**Homo sapiens GOLGA8T, Golgin subfamily A member 8T**

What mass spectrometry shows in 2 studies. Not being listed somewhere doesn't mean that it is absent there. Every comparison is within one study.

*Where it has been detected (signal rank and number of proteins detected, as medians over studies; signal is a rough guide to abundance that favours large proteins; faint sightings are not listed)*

  medulla oblongata; no. 2000 of 2900 (1 study)
  temporal lobe; no. 2300 of 3800 (1 study)
  frontal cortex; no. 2400 of 3700 (1 study)
  cerebellum; no. 2500 of 3900 (1 study)
  ovarian tumor; no. 4000 of 8900 (1 study)